== Mettl13 – eEF1A lysine and N-terminal methyltransferase in Mus musculus ==

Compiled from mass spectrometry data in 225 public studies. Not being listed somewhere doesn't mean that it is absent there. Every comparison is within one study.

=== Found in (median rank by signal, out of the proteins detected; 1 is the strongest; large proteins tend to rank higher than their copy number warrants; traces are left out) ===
- lung adenocarcinoma cells  no. 610 of 5500 (1 study)
- B16-F10 cells  no. 1200 of 7400 (1 study)
- embryo head  no. 1500 of 7400 (1 study)
- E0771 cells  no. 1300 of 6000 (1 study)
- primary myoblasts  no. 1300 of 6000 (1 study)
- NSC-34 cells  no. 1400 of 6300 (1 study)
- Hepa 1-6 cells  no. 1700 of 7800 (1 study)
- activated CD4+ T cells  no. 1400 of 4600 (2 studies, 1200 to 1700)
- MIN6 cells  no. 2000 of 8300 (1 study)
- fetal liver HSPCs  no. 1400 of 3800 (1 study)
- pancreas  no. 2000 of 7000 (3 studies, 1800 to 2600)
- IMG microglial cells  no. 2100 of 7700 (2 studies, 1600 to 2700)
- cancer-associated fibroblasts  no. 2000 of 5500 (1 study)
- lens fiber cells  no. 1400 of 2400 (1 study)
- Ba/F3 cells  no. 2000 of 4900 (3 studies, 1900 to 2200)
- N9 microglia  no. 2200 of 6300 (1 study)
- MH22a cells  no. 2300 of 6300 (1 study)
- spermatogonia  no. 2300 of 5900 (2 studies, 2200 to 2400)
- intestinal organoids  no. 2200 of 5300 (2 studies, 1600 to 2700)
- pancreatic islets  no. 2800 of 8400 (3 studies, 2300 to 4500)
- stomach  no. 2700 of 7700 (2 studies, 440 to 4900)
- immortalized macrophages  no. 2200 of 4900 (1 study)
- activated B cells  no. 2800 of 7800 (2 studies, 2500 to 3000)
- spermatocytes  no. 2600 of 7000 (1 study)
- Th2 cells  no. 2700 of 7200 (2 studies, 2200 to 3200)
- lymph node T cells  no. 2600 of 7000 (1 study)
- naive CD4+ T cells  no. 2000 of 3800 (1 study)
- blood progenitor cells  no. 2900 of 8300 (1 study)
- reticulocytes  no. 1600 of 2500 (1 study)
- B cells  no. 2800 of 7000 (2 studies, 2300 to 3300)
- ML-1 cells  no. 2800 of 7000 (1 study)
- iKras PDAC cells  no. 2500 of 5100 (1 study)
- LM3 cells  no. 2600 of 5800 (1 study)
- anterior presomitic mesoderm  no. 3000 of 7500 (1 study)
- somites  no. 3000 of 7500 (1 study)
- head  no. 2700 of 5800 (1 study)
- cortical astrocytes  no. 2800 of 6500 (1 study)
- embryo  no. 2700 of 5700 (1 study)
- embryonic fibroblasts  no. 2900 of 6600 (16 studies, middle half 2500 to 3900)
- CD8+ T cells  no. 3000 of 6800 (9 studies, middle half 2700 to 3500)
- granulosa cells  no. 2000 of 3200 (1 study)
- BV-2 cells  no. 3300 of 8100 (1 study)
- fibroblasts  no. 3200 of 7900 (1 study)
- striatum  no. 3200 of 7800 (3 studies, 2700 to 5300)
- neuroblastoma tumor  no. 3300 of 8200 (2 studies, 3200 to 3500)
- preCFU-E bone marrow progenitors  no. 2400 of 4400 (1 study)
- skeletal muscle  no. 3200 of 7500 (2 studies, 700 to 5800)
- muscle stem cells  no. 3100 of 6900 (1 study)
- BMA3.1A7 cells  no. 2800 of 5500 (1 study)
- Pfa1 cells  no. 2400 of 4100 (1 study)
- B16 cells  no. 2800 of 5600 (1 study)
- NCU10K cells  no. 2300 of 3600 (1 study)
- pre-B cells  no. 2100 of 3100 (1 study)
- immortalized bone marrow-derived macrophages  no. 2900 of 5700 (2 studies)
- posterior presomitic mesoderm  no. 3300 of 7400 (1 study)
- NIH-3T3 cells  no. 3000 of 5800 (4 studies, 2400 to 4000)
- cytotoxic T cells  no. 3200 of 6600 (5 studies, 3100 to 3400)
- Hoxb8 progenitor cells  no. 2700 of 4800 (1 study)
- small cell lung cancer cells  no. 3000 of 5700 (1 study)
- spinal cord stem cell cultures  no. 3500 of 7700 (1 study)
- skin fibroblasts  no. 2900 of 5400 (1 study)
- hematopoietic progenitor cells  no. 3200 of 6600 (1 study)
- blastocyst  no. 2900 of 5200 (2 studies)
- RAW264.7 cells  no. 2900 of 5300 (3 studies, 2900 to 3400)
- retina  no. 3300 of 6500 (2 studies, 2900 to 3600)
- spinal cord neural stem cells  no. 3000 of 5400 (1 study)
- T cells  no. 3300 of 6800 (2 studies, 2700 to 4000)
- retinal progenitor cells  no. 2800 of 4700 (1 study)
- pancreatic epithelial cells  no. 3100 of 5400 (1 study)
- activated splenocytes  no. 3000 of 5000 (1 study)
- thalamus  no. 3900 of 8800 (1 study)
- embryonic stem cells  no. 3300 of 6000 (12 studies, middle half 2600 to 4100)
- gastruloids  no. 3000 of 5000 (1 study)
- midbrain  no. 3000 of 5100 (1 study)
- subcutaneous adipose tissue  no. 3900 of 8700 (1 study)
- cortical neurons  no. 3500 of 6900 (3 studies, 3300 to 4300)
- nucleus pulposus  no. 2800 of 4300 (1 study)
- preMegE bone marrow progenitors  no. 2800 of 4200 (1 study)
- mIMCD3 cells  no. 3200 of 5400 (1 study)
- podocytes  no. 3700 of 7400 (1 study)
- cortical neurons (Mus musculus with West Nile virus)  no. 3000 of 4800 (1 study)
- visceral adipose tissue  no. 4000 of 8700 (1 study)
- thymus  no. 3800 of 8000 (1 study)
- liver  no. 3600 of 6900 (20 studies, middle half 3100 to 4200)
- C2C12 cells  no. 3400 of 6100 (2 studies, 2700 to 4200)
- LLC cells  no. 3200 of 5500 (1 study)
- cerebellum  no. 3600 of 6500 (2 studies, 3500 to 3600)
- brain  no. 3600 of 6600 (11 studies, middle half 3300 to 4400)
- CLU177 cells  no. 2800 of 4100 (1 study)
- T-cell blasts  no. 2900 of 4100 (1 study)
- bone marrow  no. 3900 of 7600 (2 studies, 3800 to 4000)
- CD4+ T cells  no. 3800 of 7100 (6 studies, 3400 to 4600)
- naive CD8+ T cells  no. 3000 of 4300 (1 study)
- round spermatids  no. 3800 of 7000 (1 study)
- brown adipose tissue  no. 4100 of 7900 (1 study)
- CGR8 cells  no. 3600 of 6000 (1 study)
- J774A.1 cells  no. 3500 of 5900 (1 study)
- ovary  no. 4200 of 7900 (1 study)
- Th17 cells  no. 3700 of 6000 (1 study)
- pericytes  no. 3300 of 5000 (1 study)
- lung fibroblasts  no. 4000 of 7100 (1 study)
- nucleus accumbens  no. 3500 of 5400 (1 study)
- hepatoma cells  no. 4400 of 8600 (1 study)
- AML cells  no. 3600 of 5600 (1 study)
- preosteoclasts  no. 3600 of 5600 (1 study)
- lung  no. 4600 of 9100 (3 studies, 420 to 5200)
- hippocampal neurons  no. 4100 of 7300 (2 studies, 3800 to 4500)
- hippocampus  no. 4200 of 7500 (4 studies, 2700 to 5200)
- testis  no. 4300 of 7800 (4 studies, 3100 to 6000)
- bone marrow inflammatory monocytes  no. 4000 of 6700 (1 study)
- blood myeloid cells  no. 3800 of 6000 (1 study)
- cerebral cortex  no. 4300 of 7600 (2 studies, 4200 to 4300)
- neocortex  no. 3500 of 5100 (1 study)
- pancreatic cancer cells  no. 4100 of 7100 (1 study)
- lung tumor  no. 3700 of 5500 (1 study)
- pluripotent stem cells  no. 4100 of 7000 (1 study)
- spinal cord macrophages  no. 4500 of 8400 (1 study)
- glomeruli  no. 5000 of 9700 (1 study)
- colon epithelial cells  no. 4500 of 7700 (1 study)
- γδT17 cells  no. 4000 of 6100 (1 study)
- proximal colon  no. 4000 of 5900 (1 study)
- spleen  no. 4700 of 7800 (8 studies, middle half 3500 to 5300)
- dorsal root ganglion  no. 4600 of 7600 (2 studies, 3700 to 5500)
- brain endothelial cells  no. 4600 of 7200 (1 study)
- colon  no. 4900 of 8200 (2 studies, 4700 to 5100)
- microglia  no. 4700 of 7400 (1 study)
- bone marrow-derived macrophages  no. 4900 of 8000 (2 studies, 4400 to 5500)
- primary neurons  no. 5500 of 9200 (1 study)
- thoracic aorta  no. 5400 of 7900 (1 study)
- kidney glomerulus  no. 6100 of 8800 (1 study)

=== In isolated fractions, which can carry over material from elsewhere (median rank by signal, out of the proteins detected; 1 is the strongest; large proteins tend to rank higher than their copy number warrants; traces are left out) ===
- brain endothelial cells, extracellular vesicles  no. 1200 of 4900 (1 study)

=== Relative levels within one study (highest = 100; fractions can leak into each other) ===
- blastocyst 100, morula 72, 8-cell embryo 46, 4-cell embryo 29, down to late 2-cell embryo 21
- BV-2 cells 100, cultured microglia 13, microglia 4
- fractions of neural stem cells: cytosol 100, whole 65, nucleus 28
- fractions of 4T1 cells: large extracellular vesicles 100, small extracellular vesicles 65, blebbisomes 57, 2800 g pellet 44

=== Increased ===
- 8-cell embryo vs 4-cell embryo, in mouse oocytes and preimplantation embryos: 1.6-fold (n=3)
- LPS + IL-4 stimulation vs naive, in primary B cells from mouse lymph nodes, activated in culture: 24-fold (n=3)
- anti-CD40 (40 h) vs naive, in B cells purified from lymph nodes of adult C57BL/6 mice: 1.8-fold (n=3)
- anti-CD40 + IL-4 (40 h) vs naive, in B cells purified from lymph nodes of adult C57BL/6 mice: 2-fold (n=3)
- anti-IgM (40 h) vs naive, in B cells purified from lymph nodes of adult C57BL/6 mice: 3.3-fold (n=3)
- anti-IgM + anti-CD40 (40 h) vs naive, in B cells purified from lymph nodes of adult C57BL/6 mice: 3.6-fold (n=3); this study has 2 more such comparisons
- CD3/CD28 activation for 48 h vs non-stimulated, empty vector, in primary CD4+ T cells from mice transduced with an empty vector: 1.5-fold (n=4)
- CD3/CD28 stimulation for 48 h vs not stimulated, Foxk1 knockout, in CD8+ T cells from wild-type mice: 2.1-fold (n=4)
- day 3 vs day 0 of reprogramming, wild-type, in mouse embryonic fibroblasts and early iPSC colonies during reprogramming with Yamanaka factors: 1.9-fold (n=3)
- day 3 vs day 0 of reprogramming, CYLD-deficient, in mouse embryonic fibroblasts and early iPSC colonies during reprogramming with Yamanaka factors: 2.8-fold (n=3)
- 48 h of epiblast-like cell induction vs untreated, in mouse embryonic stem cells (E14TG2a) differentiated towards epiblast-like cells: 2.3-fold (n=4)
- 72 h of epiblast-like cell induction vs untreated, in mouse embryonic stem cells (E14TG2a) differentiated towards epiblast-like cells: 3.6-fold (n=4)
- serum/LIF steady state vs 2iL ground state, in mouse E14Tg2a embryonic stem cells: 2.2-fold (n=3)
- epiblast-like stem cells (72 h) vs 2iL ground state, in mouse E14Tg2a embryonic stem cells: 2.2-fold (n=3)
- 2iL to serum/LIF for 1 day vs 2iL, in mouse E14Tg2a embryonic stem cells: 1.8-fold (n=3)
- 2iL to serum/LIF for 3 days vs 2iL, in mouse E14Tg2a embryonic stem cells: 2.1-fold (n=3)
- 2iL to serum/LIF for 7 days vs 2iL, in mouse E14Tg2a embryonic stem cells: 2.2-fold (n=3)
- 72 h vs 0 h, in mouse embryonic stem cell-derived gastruloids: 1.6-fold (n=3)
- valinomycin vs vehicle, in mouse NIH-3T3 fibroblasts: quantified only in Valinomycin (n=3)

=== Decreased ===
- Myc knockout vs control, in splenic follicular B cells from mice, sorted and activated in culture with anti-IgM and IL-4 for 24 h: 1.6-fold (n=3)
- MYCi361 vs untreated, both activated, in primary B cells from mouse lymph nodes: 1.6-fold (n=3)
- Ant2 knockout vs wild type, in CD8 T cells from spleen of mice: 1.5-fold (n=5)
- day 4 neutrophils vs day 0 progenitors, control cells, in neutrophils differentiated from mouse Hoxb8 cells for 4 days vs mouse Hoxb8 cell-derived progenitors, before differentiation: quantified only in d0 control (n=3)
- Pam3CSK4 priming then transfected lipid IVa vs untreated, in immortalized bone-marrow-derived macrophages from mice: 2.7-fold (n=3)
- IL-4 and IL-33 vs untreated, in cultured primary mouse mast cells: 1.8-fold (n=4)
- postnatal day 15 vs day 10, in oocytes isolated from mouse ovaries: 6-fold (n=6)

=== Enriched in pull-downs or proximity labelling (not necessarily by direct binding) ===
- Anxa1-Cre APEX2 pull-down vs Cre-negative control, Lrrk2 G2019S vehicle, in streptavidin pull-downs of APEX2-biotinylated proteins from the substantia nigra pars compacta of adult mice with Anxa1-Cre-targeted dopamine neurons: 62-fold (n=3)

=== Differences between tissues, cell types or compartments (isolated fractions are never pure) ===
- BFP-positive vs reporter-negative cells, in FACS-sorted cells from mouse embryonic stem cell-derived gastruloids: 1.7-fold lower (n=3)
- kidney vs liver, ZT7, in Mus musculus nuclear extract: 1.9-fold lower (n=3)
- liver vs brain, in Mus musculus: 1.3-fold higher (n=2)
- nucleus vs whole cell input, in mouse neural stem cells: 2.3-fold lower (n=4)
- nucleus vs cytosol, in mouse neural stem cells: 3.7-fold lower (n=4)
- exosomes vs parental cell lysate, in Mus musculus T-cell blasts: 3.5-fold higher (n=3)

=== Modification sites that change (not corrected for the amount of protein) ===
- Y16 phosphotyrosine (Q91YR5): Fgfr2 lacking exon 18 vs full-length Fgfr2, in mouse NMuMG mammary epithelial cells stably expressing the indicated construct: 2.4-fold higher (n=3)